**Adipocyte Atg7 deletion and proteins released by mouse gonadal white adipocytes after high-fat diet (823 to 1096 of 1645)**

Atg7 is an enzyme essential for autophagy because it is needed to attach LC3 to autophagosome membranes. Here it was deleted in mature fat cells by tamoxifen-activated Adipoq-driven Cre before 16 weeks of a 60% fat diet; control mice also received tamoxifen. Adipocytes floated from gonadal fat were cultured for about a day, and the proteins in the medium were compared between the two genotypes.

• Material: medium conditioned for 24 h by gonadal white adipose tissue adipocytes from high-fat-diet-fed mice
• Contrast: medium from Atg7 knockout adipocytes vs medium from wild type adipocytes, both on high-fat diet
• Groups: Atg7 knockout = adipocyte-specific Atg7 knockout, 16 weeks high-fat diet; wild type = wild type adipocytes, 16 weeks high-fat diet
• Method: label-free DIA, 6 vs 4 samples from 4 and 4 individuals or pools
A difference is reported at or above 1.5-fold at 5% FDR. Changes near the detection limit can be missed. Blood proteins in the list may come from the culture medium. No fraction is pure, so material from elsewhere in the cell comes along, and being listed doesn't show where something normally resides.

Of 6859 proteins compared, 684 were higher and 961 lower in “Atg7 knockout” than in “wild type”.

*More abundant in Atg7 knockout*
Aim2 (Interferon-inducible protein AIM2): 1.7-fold, 6/6 agree; Cfap65 (Cilia- and flagella-associated protein 65): 1.7-fold, 6/6 agree; Atp6v0d2 (V-type proton ATPase subunit d 2): 1.7-fold, 6/6 agree; Homer3 (Homer protein homolog 3): 1.7-fold, 6/6 agree; Rbm47 (RNA-binding protein 47): 1.7-fold, 6/6 agree; Ttll12 (Tubulin--tyrosine ligase-like protein 12): 1.7-fold, 6/6 agree; Rpl24 (Large ribosomal subunit protein eL24): 1.7-fold, 6/6 agree; Rpl10 (Large ribosomal subunit protein uL16): 1.7-fold, 6/6 agree; Rpl3 (Large ribosomal subunit protein uL3): 1.7-fold, 6/6 agree; Fcho2 (F-BAR domain only protein 2): 1.7-fold, 6/6 agree; Rpl11 (Large ribosomal subunit protein uL5): 1.7-fold, 6/6 agree; Hspa4 (Heat shock 70 kDa protein 4): 1.7-fold, 6/6 agree; Cotl1 (Coactosin-like protein): 1.7-fold, 6/6 agree; Ipo13 (Importin-13): 1.7-fold, 6/6 agree; Psmd11 (26S proteasome non-ATPase regulatory subunit 11): 1.7-fold, 6/6 agree; Lrrfip2 (Leucine-rich repeat flightless-interacting protein 2): 1.7-fold, 6/6 agree; Arpp19 (cAMP-regulated phosphoprotein 19): 1.7-fold, 6/6 agree; Pik3r5 (Phosphoinositide 3-kinase regulatory subunit 5): 1.7-fold, 6/6 agree; Ccdc22 (Coiled-coil domain-containing protein 22): 1.7-fold, 6/6 agree; Agpat4 (1-acyl-sn-glycerol-3-phosphate acyltransferase delta): 1.7-fold, 6/6 agree; Rpl6 (Large ribosomal subunit protein eL6): 1.7-fold, 6/6 agree; Ninj1 (Ninjurin-1): 1.7-fold, 6/6 agree; Ror1 (Inactive tyrosine-protein kinase transmembrane receptor ROR1): 1.7-fold, 6/6 agree.
Srp72 (Signal recognition particle subunit SRP72): 1.7-fold, 6/6 agree; Srp68 (Signal recognition particle subunit SRP68): 1.7-fold, 6/6 agree; Tagln2 (Transgelin-2): 1.7-fold, 6/6 agree; Ccdc86 (Coiled-coil domain-containing protein 86): 1.7-fold, 6/6 agree; Scaf11 (SR-related CTD-associated factor 11): 1.7-fold, 6/6 agree; Bloc1s3 (Biogenesis of lysosome-related organelles complex 1 subunit 3): 1.7-fold, 6/6 agree; Ptpro (Receptor-type tyrosine-protein phosphatase O): 1.7-fold, 6/6 agree; Ankhd1 (Ankyrin repeat and KH domain containing 1): 1.7-fold, 6/6 agree; Pfdn4 (Prefoldin subunit 4): 1.7-fold, 6/6 agree; Cdv3 (Protein CDV3): 1.7-fold, 6/6 agree; Agap3 (Arf-GAP with GTPase, ANK repeat and PH domain-containing protein 3): 1.7-fold, 6/6 agree; Ccdc9 (Coiled-coil domain-containing protein 9): 1.7-fold, 5/5 agree; Brcc3 (Lys-63-specific deubiquitinase BRCC36): 1.7-fold, 6/6 agree; Wtap (Pre-mRNA-splicing regulator WTAP): 1.7-fold, 6/6 agree; Myo1g (Unconventional myosin-Ig): 1.7-fold, 6/6 agree; Rabep2 (Rab GTPase-binding effector protein 2): 1.7-fold, 6/6 agree; Nup58 (Nucleoporin p58/p45): 1.7-fold, 6/6 agree; Lcp1 (Plastin-2): 1.7-fold, 6/6 agree; Sdf2l1 (Stromal cell-derived factor 2-like protein 1): 1.7-fold, 6/6 agree; Tep1 (Telomerase protein component 1): 1.7-fold, 6/6 agree; Pdcl3 (Phosducin-like protein 3): 1.7-fold, 6/6 agree; Fkbp11 (Peptidyl-prolyl cis-trans isomerase FKBP11): 1.7-fold, 6/6 agree; Pik3c2a (Phosphatidylinositol 4-phosphate 3-kinase C2 domain-containing subunit alpha): 1.7-fold, 6/6 agree.
Nfkbie (NF-kappa-B inhibitor epsilon): 1.7-fold, 6/6 agree; Asl (Argininosuccinate lyase): 1.6-fold, 6/6 agree; Gapvd1 (GTPase-activating protein and VPS9 domain-containing protein 1): 1.6-fold, 6/6 agree; Pgm2l1 (Glucose 1,6-bisphosphate synthase): 1.6-fold, 6/6 agree; Synrg (Synergin gamma): 1.6-fold, 6/6 agree; Nmt1 (Glycylpeptide N-tetradecanoyltransferase 1): 1.6-fold, 6/6 agree; Pstpip2 (Proline-serine-threonine phosphatase-interacting protein 2): 1.6-fold, 6/6 agree; Cog6 (Conserved oligomeric Golgi complex subunit 6): 1.6-fold, 6/6 agree; Capzb (F-actin-capping protein subunit beta): 1.6-fold, 6/6 agree; Padi2 (Protein-arginine deiminase type-2): 1.6-fold, 6/6 agree; Vps35l (VPS35 endosomal protein-sorting factor-like): 1.6-fold, 6/6 agree; Psmc4 (26S proteasome regulatory subunit 6B): 1.6-fold, 6/6 agree; Clns1a (Methylosome subunit pICln): 1.6-fold, 6/6 agree; Cstb (Cystatin-B): 1.6-fold, 6/6 agree; Manba (Beta-mannosidase): 1.6-fold, 6/6 agree; Cd200r1 (Cell surface glycoprotein CD200 receptor 1): 1.6-fold, 6/6 agree; Ptgr3 (Prostaglandin reductase-3): 1.6-fold, 6/6 agree; Gtf2f2 (General transcription factor IIF subunit 2): 1.6-fold, 6/6 agree; Ankrd44 (Serine/threonine-protein phosphatase 6 regulatory ankyrin repeat subunit B): 1.6-fold, 6/6 agree; Rab7b (Ras-related protein Rab-7b): 1.6-fold, 6/6 agree; Rplp2 (Large ribosomal subunit protein P2): 1.6-fold, 6/6 agree; Actb (Actin, cytoplasmic 1): 1.6-fold, 6/6 agree; Eif4e (Eukaryotic translation initiation factor 4E): 1.6-fold, 6/6 agree.
Fcgr2 (Low affinity immunoglobulin gamma Fc region receptor II): 1.6-fold, 6/6 agree; Nlrc4 (NLR family CARD domain-containing protein 4): 1.6-fold, 6/6 agree; Bub3 (Mitotic checkpoint protein BUB3): 1.6-fold, 6/6 agree; Was (Actin nucleation-promoting factor WAS): 1.6-fold, 6/6 agree; Map2k2 (Dual specificity mitogen-activated protein kinase kinase 2): 1.6-fold, 6/6 agree; Cd68 (Macrosialin): 1.6-fold, 6/6 agree; Eif3d (Eukaryotic translation initiation factor 3 subunit D): 1.6-fold, 6/6 agree; Tkt (Transketolase): 1.6-fold, 6/6 agree; Rpl17 (Large ribosomal subunit protein uL22): 1.6-fold, 6/6 agree; Ncoa3 (Nuclear receptor coactivator 3): 1.6-fold, 6/6 agree; Tle4 (Transducin-like enhancer protein 4): 1.6-fold, 6/6 agree; Ahnak (AHNAK nucleoprotein): 1.6-fold, 6/6 agree; Atp6v1b2 (V-type proton ATPase subunit B, brain isoform): 1.6-fold, 6/6 agree; Mindy1 (Ubiquitin carboxyl-terminal hydrolase MINDY-1): 1.6-fold, 6/6 agree; Psmg3 (Proteasome assembly chaperone 3): 1.6-fold, 6/6 agree; Rps6 (Small ribosomal subunit protein eS6): 1.6-fold, 6/6 agree; Galt (Galactose-1-phosphate uridylyltransferase): 1.6-fold, 6/6 agree; Iqgap1 (Ras GTPase-activating-like protein IQGAP1): 1.6-fold, 6/6 agree; Ppp4r1 (Serine/threonine-protein phosphatase 4 regulatory subunit 1): 1.6-fold, 6/6 agree; Sptlc2 (Serine palmitoyltransferase 2): 1.6-fold, 6/6 agree; Rps26 (Small ribosomal subunit protein eS26): 1.6-fold, 6/6 agree; Babam1 (BRISC and BRCA1-A complex member 1): 1.6-fold, 6/6 agree; Rnpep (Aminopeptidase B): 1.6-fold, 6/6 agree.
Amdhd2 (N-acetylglucosamine-6-phosphate deacetylase): 1.6-fold, 6/6 agree; Slfnl1 (Schlafen-like protein 1): 1.6-fold, 5/5 agree; Gpx8 (Probable glutathione peroxidase 8): 1.6-fold, 6/6 agree; Pfn2 (Profilin-2): 1.6-fold, 6/6 agree; Pfdn5 (Prefoldin subunit 5): 1.6-fold, 6/6 agree; Btaf1 (B-TFIID TATA-box binding protein associated factor 1): 1.6-fold, 6/6 agree; Spcs3 (Signal peptidase complex subunit 3): 1.6-fold, 6/6 agree; Cln5 (Bis(monoacylglycero)phosphate synthase CLN5): 1.6-fold, 6/6 agree; Snx7 (Sorting nexin-7): 1.6-fold, 6/6 agree; Smndc1 (Survival of motor neuron-related-splicing factor 30): 1.6-fold, 6/6 agree; Rpl32 (Large ribosomal subunit protein eL32): 1.6-fold, 6/6 agree; Plcg2 (1-phosphatidylinositol 4,5-bisphosphate phosphodiesterase gamma-2): 1.6-fold, 6/6 agree; Prrc2c (Protein PRRC2C): 1.6-fold, 6/6 agree; Lima1 (LIM domain and actin-binding protein 1): 1.6-fold, 6/6 agree; Fmn1 (Formin-1): 1.6-fold, 6/6 agree; Gcnt1 (Beta-1,3-galactosyl-O-glycosyl-glycoprotein beta-1,6-N-acetylglucosaminyltransferase): 1.6-fold, 6/6 agree; Psmb6 (Proteasome subunit beta type-6): 1.6-fold, 6/6 agree; Pacc1 (Proton-activated chloride channel): 1.6-fold, 6/6 agree; Sms (Spermine synthase): 1.6-fold, 6/6 agree; Set (Protein SET): 1.6-fold, 6/6 agree; Sqor (Sulfide:quinone oxidoreductase, mitochondrial): 1.6-fold, 6/6 agree; Pcnp (PEST proteolytic signal-containing nuclear protein): 1.6-fold, 6/6 agree; Niban2 (Protein Niban 2): 1.6-fold, 6/6 agree.
Cln6 (Ceroid-lipofuscinosis, neuronal 6): 1.6-fold, 6/6 agree; Sphk2 (Sphingosine kinase 2): 1.6-fold, 6/6 agree; Golgb1 (Golgin B1): 1.6-fold, 6/6 agree; Lsm6 (U6 snRNA-associated Sm-like protein LSm6): 1.6-fold, 6/6 agree; Nes (Nestin): 1.6-fold, 6/6 agree; Ntaq1 (Protein N-terminal glutamine amidohydrolase): 1.6-fold, 6/6 agree; Ptpre (Receptor-type tyrosine-protein phosphatase epsilon): 1.6-fold, 6/6 agree; Otulinl (Inactive ubiquitin thioesterase OTULINL): 1.6-fold, 6/6 agree; Macf1 (Microtubule-actin cross-linking factor 1, isoforms 1/2/3/4): 1.6-fold, 6/6 agree; Prep (Prolyl endopeptidase): 1.6-fold, 6/6 agree; Psmc2 (26S proteasome regulatory subunit 7): 1.6-fold, 6/6 agree; Cog5 (Conserved oligomeric Golgi complex subunit 5): 1.6-fold, 6/6 agree; Cops7b (COP9 signalosome complex subunit 7b): 1.6-fold, 6/6 agree; Tubg1 (Tubulin gamma-1 chain): 1.6-fold, 6/6 agree; Elmo1 (Engulfment and cell motility protein 1): 1.6-fold, 6/6 agree; Got1 (Aspartate aminotransferase, cytoplasmic): 1.6-fold, 6/6 agree; Zfand6 (AN1-type zinc finger protein 6): 1.6-fold, 6/6 agree; Rps6ka1 (Ribosomal protein S6 kinase alpha-1): 1.6-fold, 6/6 agree; Dennd4c (DENN domain-containing protein 4C): 1.6-fold, 6/6 agree; Atp6v1a (V-type proton ATPase catalytic subunit A): 1.6-fold, 6/6 agree; Dctn1 (Dynactin subunit 1): 1.6-fold, 6/6 agree; Ptprc (Receptor-type tyrosine-protein phosphatase C): 1.6-fold, 6/6 agree.

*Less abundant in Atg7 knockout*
Efemp1 (EGF-containing fibulin-like extracellular matrix protein 1): 2.4-fold, 6/6 agree; Itga6 (Integrin alpha-6): 2.4-fold, 6/6 agree; Aldh3b2 (Aldehyde dehydrogenase family 3 member B2): 2.4-fold, 6/6 agree; Mmut (Methylmalonyl-CoA mutase, mitochondrial): 2.4-fold, 6/6 agree; Cd14 (Monocyte differentiation antigen CD14): 2.4-fold, 6/6 agree; Efcab11 (EF-hand calcium-binding domain-containing protein 11): 2.4-fold, 5/5 agree; Tmem120b (Transmembrane protein 120B): 2.4-fold, 6/6 agree; Pi4ka (Phosphatidylinositol 4-kinase alpha): 2.4-fold, 6/6 agree; Col6a6 (Collagen alpha-6(VI) chain): 2.4-fold, 6/6 agree; Islr (Immunoglobulin superfamily containing leucine-rich repeat protein): 2.4-fold, 6/6 agree; Smim11 (Small integral membrane protein 11): 2.4-fold, 6/6 agree; Agpat2 (1-acyl-sn-glycerol-3-phosphate acyltransferase beta): 2.4-fold, 6/6 agree; Vip (VIP peptides): 2.4-fold, 5/5 agree; Pnisr (Arginine/serine-rich protein PNISR): 2.4-fold, 6/6 agree; Tgfb1i1 (Transforming growth factor beta-1-induced transcript 1 protein): 2.4-fold, 6/6 agree; Jag1 (Protein jagged-1): 2.3-fold, 6/6 agree.
Klhdc7a (Kelch domain-containing protein 7A): 2.3-fold, 5/5 agree; Gng5 (Guanine nucleotide-binding protein G(I)/G(S)/G(O) subunit gamma-5): 2.3-fold, 6/6 agree; Napepld (N-acyl-phosphatidylethanolamine-hydrolyzing phospholipase D): 2.3-fold, 6/6 agree; Dbr1 (Lariat debranching enzyme): 2.3-fold, 6/6 agree; Apon (Apolipoprotein N): 2.3-fold, 5/6 agree; Thbd (Thrombomodulin): 2.3-fold, 6/6 agree; Gbp5 (Guanylate-binding protein 5): 2.3-fold, 6/6 agree; Msrb3 (Methionine-R-sulfoxide reductase B3, mitochondrial): 2.3-fold, 6/6 agree; Cd200 (OX-2 membrane glycoprotein): 2.3-fold, 6/6 agree; Bcat1 (Branched-chain-amino-acid aminotransferase, cytosolic): 2.3-fold, 5/5 agree; Pde2a (cGMP-dependent 3',5'-cyclic phosphodiesterase): 2.3-fold, 6/6 agree; Col4a2 (Collagen alpha-2(IV) chain): 2.3-fold, 6/6 agree; Slc22a3 (Solute carrier family 22 member 3): 2.3-fold, 6/6 agree; Negr1 (Neuronal growth regulator 1): 2.3-fold, 5/5 agree; Nrcam (Neuronal cell adhesion molecule): 2.3-fold, 5/5 agree; Ndufv3 (NADH:ubiquinone oxidoreductase core subunit V3): 2.3-fold, 6/6 agree.
Srpx2 (Sushi repeat-containing protein SRPX2): 2.3-fold, 5/5 agree; Dlat (Dihydrolipoyllysine-residue acetyltransferase component of pyruvate dehydrogenase complex, mitochondrial): 2.3-fold, 6/6 agree; Fbln2 (Fibulin-2): 2.3-fold, 6/6 agree; Nedd4 (E3 ubiquitin-protein ligase NEDD4): 2.3-fold, 6/6 agree; Heph (Hephaestin): 2.3-fold, 6/6 agree; Dcaf8l (DDB1 and CUL4 associated factor 8 like): 2.3-fold, 5/5 agree; Fads3 (Fatty acid desaturase 3): 2.3-fold, 6/6 agree; Ech1 (Delta(3,5)-Delta(2,4)-dienoyl-CoA isomerase, mitochondrial): 2.3-fold, 6/6 agree; Cgrrf1 (Cell growth regulator with RING finger domain protein 1): 2.3-fold, 6/6 agree; Gstk1 (Glutathione S-transferase kappa 1): 2.3-fold, 5/6 agree; Mvk (Mevalonate kinase): 2.3-fold, 6/6 agree; Hycc1 (Hyccin): 2.3-fold, 6/6 agree; Mccc2 (Methylcrotonoyl-CoA carboxylase beta chain, mitochondrial): 2.3-fold, 6/6 agree; Cyb5b (Cytochrome b5 type B): 2.3-fold, 6/6 agree; Gcsh (Glycine cleavage system H protein, mitochondrial): 2.3-fold, 6/6 agree; Akt2 (RAC-beta serine/threonine-protein kinase): 2.3-fold, 6/6 agree.
Pamr1 (Inactive serine protease PAMR1): 2.3-fold, 4/4 agree; Dmd (Dystrophin): 2.3-fold, 6/6 agree; Kdsr (3-ketodihydrosphingosine reductase): 2.3-fold, 6/6 agree; Spats2 (Spermatogenesis-associated serine-rich protein 2): 2.3-fold, 6/6 agree; Ighd (Immunoglobulin heavy constant delta): 2.2-fold, 4/4 agree; Notch1 (Neurogenic locus notch homolog protein 1): 2.2-fold, 6/6 agree; Col5a3 (Collagen type V alpha 3 chain): 2.2-fold, 6/6 agree; Bfar (Bifunctional apoptosis regulator): 2.2-fold, 6/6 agree; Pwp2 (Periodic tryptophan protein 2 homolog): 2.2-fold, 5/5 agree; Tmem120a (Transmembrane protein 120A): 2.2-fold, 6/6 agree; Lpl (Lipoprotein lipase): 2.2-fold, 6/6 agree; Folh1 (Glutamate carboxypeptidase 2): 2.2-fold, 6/6 agree; Ephb4 (Ephrin type-B receptor 4): 2.2-fold, 5/5 agree; Tecr (Very-long-chain enoyl-CoA reductase): 2.2-fold, 6/6 agree; Abcd2 (ATP-binding cassette sub-family D member 2): 2.2-fold, 6/6 agree; Mlph (Melanophilin): 2.2-fold, 6/6 agree.
Lhfpl2 (LHFPL tetraspan subfamily member 2 protein): 2.2-fold, 6/6 agree; Elmod2 (ELMO domain-containing protein 2): 2.2-fold, 6/6 agree; Mfap2 (Microfibrillar-associated protein 2): 2.2-fold, 6/6 agree; Itgad (Integrin alpha-D): 2.2-fold, 4/4 agree; Mgll (Monoglyceride lipase): 2.2-fold, 6/6 agree; Phf11 (PHD finger protein 11): 2.2-fold, 6/6 agree; Gask1b (Golgi-associated kinase 1B): 2.2-fold, 6/6 agree; Zbp1 (Z-DNA-binding protein 1): 2.2-fold, 6/6 agree; Pltp (Phospholipid transfer protein): 2.2-fold, 6/6 agree; Zbtb20 (Zinc finger and BTB domain-containing protein 20): 2.2-fold, 4/4 agree; Acox1 (Peroxisomal acyl-coenzyme A oxidase 1): 2.2-fold, 6/6 agree; Dgat1 (Diacylglycerol O-acyltransferase 1): 2.2-fold, 6/6 agree; Nudt7 (Peroxisomal coenzyme A diphosphatase NUDT7): 2.2-fold, 6/6 agree; B3galt2 (Beta-1,3-galactosyltransferase 2): 2.2-fold, 6/6 agree; Ghr (Growth hormone receptor): 2.2-fold, 6/6 agree; Hfm1 (Probable ATP-dependent DNA helicase HFM1): 2.2-fold, 6/6 agree.
Supt20h (Transcription factor SPT20 homolog): 2.2-fold, 4/4 agree; Dpep1 (Dipeptidase 1): 2.2-fold, 6/6 agree; Dmtn (Dematin): 2.2-fold, 4/4 agree; Bmp6 (Bone morphogenetic protein 6): 2.2-fold, 5/5 agree; Cpne8 (Copine-8): 2.2-fold, 5/5 agree; Col15a1 (Collagen alpha-1(XV) chain): 2.2-fold, 6/6 agree; Glb1l2 (Beta-galactosidase-1-like protein 2): 2.2-fold, 6/6 agree; Armcx5 (Armadillo repeat-containing X-linked protein 5): 2.2-fold, 6/6 agree; Dusp9 (Dual specificity protein phosphatase): 2.2-fold, 6/6 agree; Tnfsf12 (Tumor necrosis factor ligand superfamily member 12): 2.2-fold, 5/5 agree; Dlg2 (Disks large homolog 2): 2.2-fold, 6/6 agree; Plgrkt (Plasminogen receptor (KT)): 2.2-fold, 6/6 agree; Ggh (Gamma-glutamyl hydrolase): 2.2-fold, 6/6 agree; Atpaf2 (ATP synthase mitochondrial F1 complex assembly factor 2): 2.2-fold, 6/6 agree; Ormdl3 (ORM1-like protein 3): 2.2-fold, 4/4 agree; Aqp7 (Aquaporin-7): 2.2-fold, 6/6 agree.
Gbp2 (Guanylate-binding protein 2): 2.1-fold, 6/6 agree; Lipe (Hormone-sensitive lipase): 2.1-fold, 6/6 agree; Gnaq (Guanine nucleotide-binding protein G(q) subunit alpha): 2.1-fold, 6/6 agree; Auh (Methylglutaconyl-CoA hydratase, mitochondrial): 2.1-fold, 6/6 agree; Chchd3 (MICOS complex subunit Mic19): 2.1-fold, 6/6 agree; Ppic (Peptidyl-prolyl cis-trans isomerase C): 2.1-fold, 6/6 agree; Lias (Lipoyl synthase, mitochondrial): 2.1-fold, 6/6 agree; Vps13c (Intermembrane lipid transfer protein VPS13C): 2.1-fold, 6/6 agree; Abca7 (ATP-binding cassette sub-family A member 7): 2.1-fold, 6/6 agree; Gbp9 (Guanylate-binding protein 9): 2.1-fold, 6/6 agree; Cd74 (H-2 class II histocompatibility antigen gamma chain): 2.1-fold, 6/6 agree; Clec3b (Tetranectin): 2.1-fold, 6/6 agree; Cisd1 (CDGSH iron-sulfur domain-containing protein 1): 2.1-fold, 6/6 agree; Pc (Pyruvate carboxylase, mitochondrial): 2.1-fold, 6/6 agree; Plxnd1 (Plexin-D1): 2.1-fold, 6/6 agree; 4931406C07Rik (RIKEN cDNA 4931406C07 gene): 2.1-fold, 6/6 agree.
Ecm1 (Extracellular matrix protein 1): 2.1-fold, 6/6 agree; Rfc3 (Replication factor C subunit 3): 2.1-fold, 6/6 agree; Mfsd8 (Major facilitator superfamily domain-containing protein 8): 2.1-fold, 5/5 agree; Apod (Apolipoprotein D): 2.1-fold, 6/6 agree; Enpp3 (Ectonucleotide pyrophosphatase/phosphodiesterase family member 3): 2.1-fold, 6/6 agree; Vkorc1l1 (Vitamin K epoxide reductase complex subunit 1-like protein 1): 2.1-fold, 6/6 agree; Cdh20 (Cadherin-20): 2.1-fold, 6/6 agree; Dnaja4 (DnaJ homolog subfamily A member 4): 2.1-fold, 4/4 agree; Ephx2 (Bifunctional epoxide hydrolase 2): 2.1-fold, 6/6 agree; Fbxo28 (F-box only protein 28): 2.1-fold, 5/5 agree; Gbp6 (Guanylate-binding protein 6): 2.1-fold, 6/6 agree; Cnn3 (Calponin-3): 2.1-fold, 6/6 agree; Cd163 (Scavenger receptor cysteine-rich type 1 protein M130): 2.1-fold, 6/6 agree; Lrp6 (Low-density lipoprotein receptor-related protein 6): 2.1-fold, 6/6 agree; Dnajb2 (DnaJ homolog subfamily B member 2): 2.1-fold, 6/6 agree; Tnfrsf1a (Tumor necrosis factor receptor superfamily member 1A): 2.1-fold, 6/6 agree.
Lin7c (Protein lin-7 homolog C): 2.1-fold, 6/6 agree; Ctnna1 (Catenin alpha-1): 2.1-fold, 6/6 agree; Cr1l (Complement component receptor 1-like protein): 2.1-fold, 6/6 agree; Vcan (Versican core protein): 2.1-fold, 6/6 agree; Ltbp3 (Latent-transforming growth factor beta-binding protein 3): 2.1-fold, 6/6 agree; Asrgl1 (Isoaspartyl peptidase/L-asparaginase): 2.1-fold, 6/6 agree; Pgm5 (Phosphoglucomutase-like protein 5): 2.1-fold, 6/6 agree; Efr3a (Protein EFR3 homolog A): 2.1-fold, 6/6 agree; Pex16 (Peroxisomal membrane protein PEX16): 2.1-fold, 6/6 agree.